Heterogeneous nuclear ribonucleoprotein A3-like (LOC120096281), Rattus norvegicus

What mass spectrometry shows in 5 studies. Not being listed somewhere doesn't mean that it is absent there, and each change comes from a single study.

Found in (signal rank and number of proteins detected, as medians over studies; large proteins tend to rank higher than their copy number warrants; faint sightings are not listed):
  cardiomyocyte-neuron co-culture; rank 200 of 2500 (1 study)
  PC12 cells; rank 430 of 3900 (1 study)
  biotube graft; rank 320 of 1600 (1 study)
  bone marrow mesenchymal stromal cells; rank 4600 of 7300 (1 study)

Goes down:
  membrane-enriched fraction of rat L6 myoblast cell line differentiated into myotubes; 7-day myotubes vs undifferentiated myoblasts: 1.7-fold (n=3)